## AMPD3 (AMP deaminase), Cavia porcellus

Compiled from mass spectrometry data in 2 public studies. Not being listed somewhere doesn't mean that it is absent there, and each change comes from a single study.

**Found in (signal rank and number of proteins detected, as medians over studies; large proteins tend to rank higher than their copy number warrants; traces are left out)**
  retina [rank 3500 of 6600 (1 study)]
  choroid [rank 4600 of 6700 (1 study)]

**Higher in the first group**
  aortic constriction plus isoproterenol heart failure vs sham control — left ventricle free wall of guinea pig hearts — 1.3-fold (n=4)